# Folate receptor alpha (FOLR1), Sus scrofa

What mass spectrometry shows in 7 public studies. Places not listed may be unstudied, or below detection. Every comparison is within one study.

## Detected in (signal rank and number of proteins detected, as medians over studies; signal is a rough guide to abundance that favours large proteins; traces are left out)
cerebrospinal fluid; rank 260 of 740 (1 study)
blood serum; rank 180 of 320 (1 study)
lung; rank 1100 of 4600 (1 study)
lung; rank 2000 of 6100 (1 study)
liver; rank 2200 of 5600 (1 study)

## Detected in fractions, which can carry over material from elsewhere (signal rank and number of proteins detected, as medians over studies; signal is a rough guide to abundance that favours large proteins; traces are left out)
blood plasma, depleted of abundant proteins; rank 240 of 1100 (1 study)

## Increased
blood plasma of female Yorkshire pigs depleted of abundant proteins, 36 h into the experiment | abdominal sepsis with early APRV vs sham laparotomy | 2x (n=4)
lung biopsies of anaesthetised Yorkshire pigs | endpoint after lavage and harmful ventilation vs before injury | 3x (n=2)
skeletal muscle (tibialis cranialis) of 3.5-month-old pigs | Duchenne muscular dystrophy model (DMD exon 52 deletion) vs wild type | 3.1x (n=3)